## PAAF1 (Proteasomal ATPase-associated factor 1) in Bos taurus

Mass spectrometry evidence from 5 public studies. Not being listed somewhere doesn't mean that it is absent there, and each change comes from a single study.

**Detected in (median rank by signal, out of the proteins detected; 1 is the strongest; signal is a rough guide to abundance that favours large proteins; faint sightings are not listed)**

- liver; rank 450 of 720 (1 study)
- myoblasts; rank 1600 of 4800 (1 study)
- submandibular gland; rank 1600 of 3100 (1 study)
- granulosa cells; rank 2000 of 4100 (1 study)
- kidney; rank 2600 of 5200 (1 study)